**SPAC26F1.07 – Uncharacterized oxidoreductase C26F1.07 in Schizosaccharomyces pombe**

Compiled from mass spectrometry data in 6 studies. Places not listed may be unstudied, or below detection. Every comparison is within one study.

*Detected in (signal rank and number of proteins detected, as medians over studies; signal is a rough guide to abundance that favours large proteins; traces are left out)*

- cultured cells; rank 130 of 1800 (4 studies, 81 to 350)

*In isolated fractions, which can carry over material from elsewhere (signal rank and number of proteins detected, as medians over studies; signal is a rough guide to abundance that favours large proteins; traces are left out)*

- cultured cells, culture medium; rank 110 of 2800 (1 study)

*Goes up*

- Schizosaccharomyces pombe whole-cell lysates; phosphate-free medium for 4 h vs before starvation: 1.5x
- Schizosaccharomyces pombe whole-cell lysates; phosphate-free medium for 8 h vs before starvation: 2x
- Schizosaccharomyces pombe whole-cell lysates; phosphate-free medium for 12 h vs before starvation: 2x
- Schizosaccharomyces pombe whole-cell lysates; phosphate-free medium for 24 h vs before starvation: 2.1x
- culture medium of Schizosaccharomyces pombe cells grown in defined synthetic medium for 12 h; phosphate starvation for 12 h vs phosphate-replete medium: 4.1x (n=3)

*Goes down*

- fission yeast p41-nmt1:slp1 cells grown in EMM; thiamine (6 h, slp1 repression) vs 0 h: 1.9x (n=4)